# Leucine-rich repeat protein (TCDM_07270) in Trypanosoma cruzi [V5BJF0]

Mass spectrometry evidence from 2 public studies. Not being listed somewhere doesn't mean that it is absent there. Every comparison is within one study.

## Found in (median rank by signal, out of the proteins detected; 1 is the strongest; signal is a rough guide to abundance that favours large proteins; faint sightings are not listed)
- cultured cells (Trypanosoma cruzi with Rattus norvegicus) | rank 1900 of 3100 (1 study)
- cultured cells | rank 2100 of 3400 (2 studies, 2000 to 2100)

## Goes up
- metacyclic trypomastigotes vs epimastigotes [Trypanosoma cruzi Sylvio X10 metacyclic trypomastigotes purified from culture vs Trypanosoma cruzi Sylvio X10 epimastigotes from axenic culture]: 2.5× (n=4)
- cell-derived trypomastigotes vs epimastigotes [Trypanosoma cruzi Sylvio X10 cell culture-derived trypomastigotes from infected H9-C2 cardiomyocyte cultures vs Trypanosoma cruzi Sylvio X10 epimastigotes from axenic culture]: 2.4× (n=4)